**EIF4H – Eukaryotic translation initiation factor 4H in Canis lupus [E2RQG8]**

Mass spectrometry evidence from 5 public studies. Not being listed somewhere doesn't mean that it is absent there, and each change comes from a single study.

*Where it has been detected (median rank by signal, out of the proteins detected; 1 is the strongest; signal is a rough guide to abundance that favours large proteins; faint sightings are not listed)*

• endothelial colony-forming cells | #740 of 7200 (1 study)
• mammary tumor | #800 of 2000 (1 study)
• SI-6 cells (Canis lupus familiaris with Influenza A virus) | #780 of 1300 (1 study)
• MDCK cells (Canis lupus familiaris with Influenza A virus) | #790 of 1300 (1 study)

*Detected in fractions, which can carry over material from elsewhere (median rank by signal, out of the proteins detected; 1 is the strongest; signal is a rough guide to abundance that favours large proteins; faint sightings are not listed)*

• ileum, mucus | #420 of 3100 (1 study)
• jejunum, mucus | #480 of 3500 (1 study)
• duodenum, mucus | #480 of 3300 (1 study)
• proximal colon, mucus | #520 of 3200 (1 study)
• cecum, mucus | #640 of 2700 (1 study)

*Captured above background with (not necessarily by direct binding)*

• streptavidin pull-downs of APEX2 proximity-labelled proteins from MDCK-II cells | Pals1-APEX2-EGFP with H2O2 (0 min) vs no-peroxide control | quantified only in Pals1 0 min (n=3)